**ECHDC3 (Uncharacterized protein), Gallus gallus**

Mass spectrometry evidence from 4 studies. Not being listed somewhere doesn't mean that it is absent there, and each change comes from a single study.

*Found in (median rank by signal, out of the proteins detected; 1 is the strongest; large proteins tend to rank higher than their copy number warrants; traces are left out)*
  liver	#530 of 5300 (1 study)
  DT40 cells	#1900 of 6100 (1 study)
  chondrogenic micromass culture	#2600 of 5900 (1 study)

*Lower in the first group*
  day 15 vs day 1 of chondrogenic culture [chondrogenic micromass cultures from chicken embryonic limb bud chondroprogenitor cells]: 2.2× (n=3)
  day 6 vs day 1 of chondrogenic culture [chondrogenic micromass cultures from chicken embryonic limb bud chondroprogenitor cells]: 1.6× (n=3)

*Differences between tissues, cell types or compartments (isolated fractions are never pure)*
  migrasomes (trypsin) vs cell body [Gallus gallus embryo cells]: 2.4× higher (n=2)